# Sec31 (Secretory 31, isoform D) in Drosophila melanogaster

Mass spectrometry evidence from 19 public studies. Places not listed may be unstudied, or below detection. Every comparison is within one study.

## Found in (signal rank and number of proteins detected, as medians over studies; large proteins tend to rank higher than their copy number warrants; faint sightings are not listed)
S2R+ cells [no. 250 of 4200 (1 study)]
midgut [no. 330 of 1900 (2 studies, 260 to 400)]
S2 cells (Drosophila melanogaster with Cricket paralysis virus) [no. 340 of 1400 (1 study)]
S2 cells [no. 350 of 1400 (1 study)]
male accessory gland [no. 400 of 1500 (1 study)]
whole body [no. 660 of 3100 (3 studies, 260 to 1600)]
testis [no. 980 of 5700 (1 study)]
head [no. 1300 of 5300 (3 studies, 1100 to 1700)]
larva [no. 1300 of 5100 (2 studies)]
flight muscle [no. 930 of 2200 (1 study)]
prepupa [no. 1800 of 6900 (1 study)]
female reproductive tract [no. 1100 of 1700 (1 study)]

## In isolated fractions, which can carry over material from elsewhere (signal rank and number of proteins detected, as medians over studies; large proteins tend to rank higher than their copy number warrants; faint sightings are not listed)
S2 cells, lipid droplets [no. 210 of 4100 (1 study)]
L2-4 cells, cytoplasm [no. 540 of 3300 (1 study)]
L2-4 cells, membranes [no. 890 of 3900 (1 study)]
L2-4 cells, soluble nuclear extract [no. 1100 of 3800 (1 study)]

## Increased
P. entomophila infection (16 h) vs uninfected [dissected guts of adult female Drosophila melanogaster]: 1.7x (n=5)

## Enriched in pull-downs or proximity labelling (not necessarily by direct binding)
cytosolic V5-TurboID vs lacZ without TurboID [NeutrAvidin pull-downs of biotinylated proteins from fat body of Drosophila melanogaster larvae 6 h after wing imaginal disc ablation]: 9.7x (n=3)
Golgi Mgat2-TurboID vs lacZ control without TurboID [biotinylated proteins pulled down from larval hemolymph of Drosophila melanogaster expressing a biotin ligase in the fat body]: 4x (n=3)
ER BirA*G3-ER vs lacZ control without TurboID [biotinylated proteins pulled down from larval hemolymph of Drosophila melanogaster expressing a biotin ligase in the fat body]: 2.7x (n=3)

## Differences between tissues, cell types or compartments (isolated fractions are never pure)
jump muscle vs flight muscle [Drosophila melanogaster]: 1.3x higher (n=2)